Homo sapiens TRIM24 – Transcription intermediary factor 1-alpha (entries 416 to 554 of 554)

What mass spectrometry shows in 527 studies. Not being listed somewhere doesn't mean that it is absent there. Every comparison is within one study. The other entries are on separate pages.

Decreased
* human Ff-I01 iPSCs differentiated into hepatocyte-like cells in 2D culture; day 4 of differentiation vs day 0 iPSCs: 2.7-fold (n=2)
* human Ff-I01 iPSCs differentiated into hepatocyte-like cells in 2D culture; day 7 of differentiation vs day 0 iPSCs: 2.4-fold (n=3)
* human Ff-I01 iPSCs differentiated into hepatocyte-like cells in 2D culture; day 9 of differentiation vs day 0 iPSCs: 1.5-fold (n=3)
* human Ff-I01 iPSCs differentiated into hepatocyte-like cells in 2D culture; day 17 of differentiation vs day 0 iPSCs: 1.9-fold (n=2)
* human Ff-I01 iPSCs differentiated into hepatocyte-like cells in 2D culture; day 21 of differentiation vs day 0 iPSCs: 2.9-fold (n=3)
* NP-40-soluble proteins of human K562 cells; heat shock (0 h recovery) vs mock shock: 2-fold (n=3)
* NP-40-soluble proteins of human K562 cells; heat shock (1 h recovery) vs mock shock: 1.7-fold (n=3)
* NP-40-soluble proteins of human K562 cells; heat shock (2 h recovery) vs mock shock: 1.5-fold (n=3)
* human LNCaP cells; compound T (48 h) vs DMSO: 1.7-fold (n=3)
* human MCF-7 breast cancer cells; FGF2 (24 h) vs control: 2.1-fold (n=3)
* human MCF-7 breast cancer cells; FGF4 (24 h) vs control: 2.9-fold (n=3)
* human MDA-MB-231 breast cancer cells; palbociclib (7 days) vs DMSO, in serum-containing medium: 1.4-fold (n=2)
* human MDA-MB-231 breast cancer cells; palbociclib (7 days) vs DMSO, serum-free medium for the last 24 h: 1.4-fold (n=3)
* pancreatic cells differentiated in vitro from human embryonic stem cell line HUES8; day 59 duct-like organoids vs day 13 pancreatic progenitors: 1.7-fold (n=3)
* human PaTu-8902 pancreatic cancer cells; 5 uM brequinar (7 days) vs DMSO: 1.5-fold (n=3)
* human PC3 cells; compound T (48 h) vs DMSO: 1.5-fold (n=3)
* human RC-K8 lymphoma cell clones; ZNF217 knockout vs wild type: 1.4-fold (n=4)
* human ReNcell neural stem cells differentiated into neurons; day 8 vs day 0 of neuronal induction, 2D culture: 1.6-fold (n=2)
* human ReNcell neural stem cells differentiated into neurons; day 18 vs day 0 of neuronal induction, 2D culture: 1.9-fold (n=2)
* human ReNcell neural stem cells differentiated into neurons; day 3 vs day 0 of neuronal induction, 3D culture: 1.4-fold (n=2)
* human ReNcell neural stem cells differentiated into neurons; day 8 vs day 0 of neuronal induction, 3D culture: 1.5-fold (n=2)
* human ReNcell neural stem cells differentiated into neurons; day 18 vs day 0 of neuronal induction, 3D culture: 1.4-fold (n=2)
* human SH-SY5Y neuroblastoma cells; differentiated vs undifferentiated, wild type: 1.6-fold (n=3)
* human SH-SY5Y neuroblastoma cells; FT671 vs DMSO, undifferentiated: 1.6-fold (n=3)
* human SH-SY5Y neuroblastoma cells; differentiation for 10 days vs undifferentiated, wild type: 2.5-fold (n=3)
* human SKBR3 cells; 10-fold excess cysteine vs complete medium (24 h): 2.2-fold (n=3)
* human pluripotent stem cells differentiating into cerebral organoids; 4 days vs 0 min of differentiation: 1.3-fold (n=4)
* human pluripotent stem cells differentiating into cerebral organoids; 8 days vs 0 min of differentiation: 1.4-fold (n=4)
* human THP-1 cells; Semliki Forest virus infection vs mock: 1.5-fold (n=4)
* human U251 glioblastoma cells under continuous temozolomide treatment; temozolomide for 6 days vs untreated: 1.6-fold (n=5)
* human UM-Chor1 chordoma cells expressing Cas9; TBXT-inhibiting DARPin D4 vs control DARPin E3_5, both with non-targeting sgRNA: 1.6-fold (n=3)
* human WI-38 fibroblast cells; aging vs control: 1.7-fold

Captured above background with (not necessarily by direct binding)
* streptavidin pull-downs of biotinylated proteins from human A549 cells expressing BRD9-TurboID vs streptavidin pull-downs of biotinylated proteins from human A549 cells expressing mCherry-TurboID; BRD9-TurboID vs mCherry-TurboID control: 7-fold (n=3)
* BirA fusion streptavidin pull-downs from human CTV-1 cells; PU.1-BirA vs NLS-BirA: 5.9-fold (n=3)
* BirA fusion streptavidin pull-downs from human CTV-1 cells; PU.1 ΔQ-BirA vs NLS-BirA: 5.5-fold (n=3)
* miniTURBO proximity-labeling pull-downs from human cells stably expressing HA-miniTURBO constructs; N-terminally tagged ATG13 proximity labeling vs HA-miniTURBO-GFP: 2.2-fold (n=3)
* miniTURBO proximity-labeling pull-downs from human cells stably expressing HA-miniTURBO constructs; C-terminally tagged ATG13 proximity labeling vs HA-miniTURBO-GFP: 2.8-fold (n=3)
* PPAT co-immunoprecipitations from human MTHFD1 K56R cells vs IgG co-immunoprecipitations from human MTHFD1 K56R cells; PPAT antibody vs IgG control: quantified only in PPAT IP, NUDT5 WT (n=3)
* BioID streptavidin pull-downs of BirA*-GR from human Flp-In T-REx 293 cells vs streptavidin pull-downs of BirA* control from human Flp-In T-REx 293 cells; BirA*-GR pull-down vs BirA* alone, both with dexamethasone: 4400-fold (n=2)
* biotinylated DNA pull-downs from nuclear extracts of human glioblastoma stem cells; IQGAP3 promoter region 1 DNA pull-down vs control pull-down: quantified only in promoter region 1 (n=2)
* biotinylated DNA pull-downs from nuclear extracts of human glioblastoma stem cells; IQGAP3 promoter region 2 DNA pull-down vs control pull-down: quantified only in promoter region 2 (n=2)
* chromatin immunoprecipitates from doxycycline-induced human H9-TCF7L1 embryonic stem cells; anti-FLAG (FLAG-TCF7L1) pull-down vs IgG control: 5.7-fold (n=3)
* streptavidin pull-downs from human HCT116 cells; base-edited endogenous p53-BirA* fusion vs uncut T2A-BirA* cells (no guide RNA): 5.5-fold (n=3)
* APEX proximity-labelling streptavidin pull-downs from human HEK293 cells expressing mu-opioid receptor; EYA4-APEX vs cytosolic APEX: 4.9-fold (n=3)
* streptavidin pull-downs from human HEK293 cells; tLT330-BirA*Flag pull-down vs BirA*Flag alone: 3-fold (n=3)
* anti-FLAG pull-downs from human HEK293T cells expressing Flag-CDR1 vs anti-FLAG pull-downs from parental human HEK293T cells; Flag-CDR1 pull-down vs parental cell pull-down: quantified only in CDR1 bait (n=3)
* streptavidin pull-downs of biotinylated proteins from human HEK293T cells; N-terminal BirA-PAX3-FOXO1 proximity labelling vs BirA alone: 2.7-fold (n=4)
* streptavidin pull-downs of biotinylated proteins from human HEK293T cells; C-terminal BirA-PAX3-FOXO1 proximity labelling vs BirA alone: 3.7-fold (n=4)
* anti-GFP chromatin pull-downs from human HEK293T cells with doxycycline-induced GFP-tagged protein; ZBTB11-GFP pull-down vs GFP alone: quantified only in ZBTB11-GFP (n=2)
* anti-GFP chromatin pull-downs from human HEK293T cells with doxycycline-induced GFP-tagged protein; ZBTB7A-GFP pull-down vs GFP alone: quantified only in ZBTB7A-GFP (n=2)
* BioID streptavidin pull-downs from human HEK293T cells; TRMT112-BirA* pull-down vs eGFP-BirA*: 3.8-fold (n=5)
* streptavidin pull-downs of biotinylated proteins from human HEK293T cells expressing miniTurbo fusions; NRF2 E79Q miniTurbo pull-down vs NLS-miniTurbo control: 23-fold (n=3)
* streptavidin pull-downs of biotinylated proteins from human HEK293T cells expressing miniTurbo fusions; MAFG miniTurbo pull-down (DMSO) vs NLS-miniTurbo control: 13-fold (n=2)
* streptavidin pull-downs of biotinylated proteins from human HEK293T cells expressing miniTurbo fusions; ZNF746 miniTurbo pull-down (DMSO) vs NLS-miniTurbo control: 16-fold (n=3)
* streptavidin pull-downs of biotinylated proteins from live human HEK293T cells expressing APEX2 constructs; APEX2-lamin A fusion vs free APEX2: 2.4-fold (n=4)
* streptavidin pull-downs after antibody-targeted ProtA-Turbo biotinylation in human MCF7 cells; H3K9me3-targeted ProtA-Turbo vs IgG-targeted control: 6.3-fold (n=3)
* anti-Flag BAR pull-downs from human MCF7-Tet-Off cells with inducible ERα-Flag; ERα-Flag BAR without doxycycline vs with doxycycline (ERα-Flag silenced): 2.5-fold (n=3)
* RIME pull-downs from human MCF-7 cells; TRIM24 pull-down vs IgG: 1000-fold (n=4)
* RIME pull-downs from human MCF7 cells; anti-ER pull-down vs rabbit IgG, both Nutlin-treated: quantified only in ER Nutlin (n=4)
* neutravidin pull-downs of biotinylated proteins from human NB4 cells expressing BirA ligase; C/EBPα p42-BirA vs BirA alone: 16-fold (n=8)
* neutravidin pull-downs of biotinylated proteins from human NB4 cells expressing BirA ligase; C/EBPα p30-BirA vs BirA alone: 3.9-fold (n=4)
* streptavidin pull-downs of biotinylated proteins from human RKO cells expressing TurboID-TRIM52 vs streptavidin pull-downs of biotinylated proteins from human RKO cells expressing TurboID-EGFP; TurboID-TRIM52 pull-down vs TurboID-EGFP pull-down, both untreated: 140-fold (n=3)
* streptavidin pull-downs of biotinylated proteins from human RKO cells expressing TurboID-TRIM52 vs streptavidin pull-downs of biotinylated proteins from human RKO cells expressing TurboID-EGFP; TurboID-TRIM52 pull-down vs TurboID-EGFP pull-down, both with epoxomicin: 17-fold (n=3)
* streptavidin pull-downs from human U2OS cell lines stably expressing TurboID constructs; TurboID-PML wild type vs TurboID alone: quantified only in PML WT (n=3)
* anti-GFP nanobody pull-downs from nuclear extracts of human U2OS cells; YFP-PML pull-down vs wild-type control pull-down, both untreated: quantified only in YFP-PML untreated (n=4)
* anti-GFP nanobody pull-downs from nuclear extracts of human U2OS cells; YFP-PML pull-down vs wild-type control pull-down, both treated with 1 uM arsenic for 2 h: quantified only in YFP-PML arsenic (n=4)
* immunoprecipitates from human U2OS cells; anti-SUMO2/3 IP vs control IgG IP, in wild-type cells: quantified only in WT SUMO2/3 IP (n=3)
* immunoprecipitates from human U2OS cells; anti-SUMO2/3 IP vs control IgG IP, in SENP3 knockout cells: quantified only in KO SUMO2/3 IP (n=3)
* streptavidin pull-downs from human U2OS Flp-In T-REx cells expressing TurboID fusions, induced with tetracycline for 24 h; TurboID-TAp53β pull-down vs TurboID alone: 3-fold (n=3)
* streptavidin pull-downs from human U2OS Flp-In T-REx cells expressing TurboID fusions, induced with tetracycline for 24 h; TurboID-TAp53γ pull-down vs TurboID alone: 2.1-fold (n=3)
* streptavidin pull-downs from human U2OS Flp-In T-REx cells expressing TurboID fusions, induced with tetracycline for 24 h; TurboID-Δ133p53β pull-down vs TurboID alone: 3.1-fold (n=3)
* RIME chromatin pull-downs from human VCaP cells; SUMO2/3 pull-down vs IgG control pull-down, vehicle-treated: quantified only in SUMO DMSO vehicle (n=3)
* RIME chromatin pull-downs from human VCaP cells; AR pull-down vs normal rabbit serum control pull-down, both with DHT for 2 h: quantified only in AR DMSO DHT (n=3)
* streptavidin pull-downs from human embryonic stem cell-derived ventricular cardiomyocytes; ZNF436-TurboID pull-down vs GFP control pull-down, both with biotin: 3.4-fold (n=2)

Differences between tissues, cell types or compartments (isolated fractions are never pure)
* Homo sapiens CD4+ T cells; membrane/organelle fraction vs cytosol, resting cells: 2.5-fold higher (n=3)
* Homo sapiens cultured cells; nucleus vs cytoplasm in mock-infected cells: 77-fold higher (n=4)
* Homo sapiens; embryonic stem cells vs foreskin fibroblasts: quantified only in hESCs (n=3)
* Homo sapiens; fibroblasts vs iPSCs: 4.9-fold lower (n=3)
* Homo sapiens; foreskin fibroblasts vs H9 embryonic stem cells: 2.9-fold lower (n=3)
* Homo sapiens; foreskin fibroblasts vs HS980 embryonic stem cells: 3.2-fold lower (n=3)
* Homo sapiens foreskin fibroblasts; nuclear vs cytoplasmic fraction, mock-infected: quantified only in Nucleus mock (n=3)
* Homo sapiens; HCT116 vs HCT15 cells, both with BSA vehicle: 1.8-fold lower (n=6)
* Homo sapiens HEK293F cells; nuclear fraction vs cytoplasmic fraction: 17-fold higher (n=4)
* Homo sapiens; HepG2 cells vs PH5CH hepatocytes: 2-fold higher (n=3)
* Homo sapiens; HLE cells vs PH5CH hepatocytes: 2.9-fold lower (n=3)
* Homo sapiens; HT-29 cells vs iPSCs: 3.8-fold lower (n=3)
* Homo sapiens; HUVECs vs iPSCs: 12-fold lower (n=3)
* Homo sapiens; hiPS cells vs HEK293 cells, both carrying inducible KRAB-dCas9: 3.7-fold higher (n=3)
* Homo sapiens iPSC-derived cortical neurons; neurites vs somata, wild-type ZNF804A: 2.5-fold lower (n=5)
* human neural stem cells; nucleus vs whole cell input: 2-fold higher (n=4)
* human neural stem cells; nucleus vs cytosol: 4.3-fold higher (n=4)
* Homo sapiens; RKO cells vs iPSCs: 2.3-fold lower (n=3)

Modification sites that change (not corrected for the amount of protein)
* K227 acetylation (O15164): human HAP1 cells; HDAC3 knockout with catalytically inactive HDAC3 vs wild type: 1.3-fold higher (n=3)
* K232 acetylation (O15164): human HAP1 cells; HDAC3 knockout with catalytically inactive HDAC3 vs wild type: 1.6-fold higher (n=3)
* K240 acetylation (O15164): human HAP1 cells; HDAC3 knockout with catalytically inactive HDAC3 vs wild type: 1.6-fold higher (n=3)
* K891 acetylation (O15164): human HAP1 cells; MS-275 (3 µM, 24 h) vs untreated: 1.8-fold lower (n=3)
* K891 acetylation (O15164): human HAP1 cells; HDAC3 knockout with catalytically inactive HDAC3 vs wild type: 1.7-fold higher (n=3)
* K899 acetylation (O15164): human HAP1 cells; HDAC3 knockout with catalytically inactive HDAC3 vs wild type: 1.6-fold higher (n=3)
* K905 acetylation (O15164): human HAP1 cells; HDAC3 knockout with catalytically inactive HDAC3 vs wild type: 1.6-fold higher (n=3)
* S1025 phosphorylation (O15164): orthotopic xenograft tumours of human HPAF-II pancreatic cancer cells in NSG mice; ETC-159 (56 h) vs vehicle: 1.7-fold lower (n=5)
* S1025 and/or S1028 phosphorylation (O15164): human SW-480 colorectal adenocarcinoma cells; LB-100 (4 µM, 12 h) vs untreated: 1.7-fold lower (n=4)
* S1028 phosphorylation (O15164): human OVCAR5 ovarian cancer cells; cisplatin for 24 h vs untreated, V5-CT45 cells: quantified only in CT45 untreated (n=4)
* S1028 phosphorylation (O15164): human SW837 colorectal cancer cells; MRTX1257 (72 h) vs DMSO: 2.1-fold higher (n=4)
* S1042 phosphorylation (O15164): human MDA-MB-231 breast cancer cells; 500 nM HSND80 (4 h) vs DMSO: 2.4-fold lower (n=4)
* S1042 phosphorylation (O15164): human OVCAR-8 ovarian cancer cells; brigatinib (2.5 µM, 24 h) vs untreated: 1.6-fold lower (n=3)
* S1042 phosphorylation (O15164): human PANC-1 pancreatic carcinoma cells; vvDD-IL2 vaccinia virus infection vs mock: 3.2-fold higher (n=4)
* S1042 phosphorylation (O15164): human RMS559 rhabdomyosarcoma cells (FGFR4 V550L); LY2874455 (100 nM) vs FGF1 (100 ng/ml): 6.6-fold lower (n=3)
* S1042 phosphorylation (O15164): human SW-480 colorectal adenocarcinoma cells; LB-100 (4 µM, 12 h) vs untreated: 1.9-fold higher (n=4)
* S1042 phosphorylation (O15164): CMAS knockout THP-1 macrophages stimulated with LPS; soluble Siglec-9 glycopolypeptide vs vehicle, both with LPS for 5 min: 1.4-fold higher (n=3)
* S1042 phosphorylation (O15164): CMAS knockout THP-1 macrophages stimulated with LPS; lipid-tethered Siglec-9 glycopolypeptide vs vehicle, both with LPS for 5 min: 2.7-fold higher (n=3)
* S110 phosphorylation (O15164): human DLD-1 cells; 10% serum (10 min) vs untreated: 1.8-fold higher (n=4)
* S209 phosphorylation (O15164): human NCI-H358 lung cancer cells; MRTX1257 (24 h) vs DMSO: 1.4-fold higher (n=4)
* S41 phosphorylation (O15164): human pluripotent stem cells differentiating into cerebral organoids; 8 days vs 0 min of differentiation: 1.4-fold lower (n=4)
* S654 phosphorylation (O15164): human A549 cells; HBSS starvation (1 h) vs fed DMEM: 2-fold lower (n=6)
* S654 phosphorylation (O15164): human OVCAR5 ovarian cancer cells; cisplatin for 24 h vs untreated, V5-CT45 cells: 1.9-fold higher (n=4)
* S654 phosphorylation (O15164): human pancreatic ductal adenocarcinoma cells; copanlisib plus subasumstat (24 h) vs vehicle control (24 h): 1.9-fold lower (n=3)
* S654 phosphorylation (O15164): human pluripotent stem cells differentiating into cerebral organoids; 8 days vs 0 min of differentiation: 1.4-fold higher (n=4)
* S660 phosphorylation (O15164): human cardiac myocytes (HCM) in culture; 10% serum (10 min) vs untreated: 1.9-fold lower (n=4)
* S660 phosphorylation (O15164): human HCT116 cells; Salmonella infection for 2 h vs 30 min: 1.7-fold lower (n=3)
* S664 phosphorylation (O15164): human SU-DHL-4 cells; additional 10% serum (10 min) vs untreated: 31-fold lower (n=4)
* S667 phosphorylation (O15164): human DLD-1 cells; 10% serum (10 min) vs untreated: 1.5-fold higher (n=4)
* S685 phosphorylation (O15164): human BT-474 cells; 10% serum (10 min) vs untreated: 2.4-fold higher (n=4)
* S685 phosphorylation (O15164): human cardiac myocytes (HCM) in culture; 10% serum (10 min) vs untreated: 3.9-fold higher (n=4)
* S685 phosphorylation (O15164): human DLD-1 cells; 10% serum (10 min) vs untreated: 3.7-fold higher (n=4)
* S685 phosphorylation (O15164): human MIA PaCa-2 cells; 10% serum (10 min) vs untreated: 2.7-fold higher (n=4)
* S685 phosphorylation (O15164): human ML-1 cells; 10% serum (10 min) vs untreated: 2.9-fold higher (n=4)
* S687 phosphorylation (O15164): human A549 cells; HBSS starvation (1 h) vs fed DMEM: 2.4-fold lower (n=6)
* S687 phosphorylation (O15164): human pancreatic ductal adenocarcinoma cells; copanlisib plus subasumstat (24 h) vs vehicle control (24 h): 2.1-fold lower (n=3)
* S687 phosphorylation (O15164): human RPE1 epithelial cells; DYRK1B-SFB overexpression (doxycycline, 36 h) vs DYRK1B control line: 1.6-fold higher (n=2)
* S687 phosphorylation (O15164): human RPE-1 retinal pigment epithelial cells; DYRK1A(WT)-SFB overexpression vs parental: 1.5-fold lower (n=4)
* S744 phosphorylation (O15164): human pluripotent stem cells differentiating into cerebral organoids; 8 days vs 0 min of differentiation: 1.5-fold lower (n=4)
* S744 phosphorylation (O15164): human SW-480 colorectal adenocarcinoma cells; LB-100 (4 µM, 12 h) vs untreated: 1.7-fold lower (n=4)
* S768 phosphorylation (O15164): human OVCAR5 ovarian cancer cells; cisplatin for 24 h vs untreated, V5 control cells: 2.5-fold higher (n=4)
* S768 phosphorylation (O15164): human OVCAR5 ovarian cancer cells; cisplatin for 24 h vs untreated, V5-CT45 cells: 3.7-fold higher (n=4)
* S771 phosphorylation (O15164): human OVCAR5 ovarian cancer cells; cisplatin for 24 h vs untreated, V5 control cells: 2.1-fold higher (n=4)
* S771 phosphorylation (O15164): human OVCAR5 ovarian cancer cells; cisplatin for 24 h vs untreated, V5-CT45 cells: 4.4-fold higher (n=4)
* S811 phosphorylation (O15164): human OVCAR5 ovarian cancer cells; cisplatin for 24 h vs untreated, V5-CT45 cells: 1.8-fold lower (n=4)
* S811 phosphorylation (O15164): human pluripotent stem cells differentiating into cerebral organoids; 4 days vs 0 min of differentiation: 1.4-fold lower (n=4)
* S811 phosphorylation (O15164): human pluripotent stem cells differentiating into cerebral organoids; 8 days vs 0 min of differentiation: 1.5-fold lower (n=4)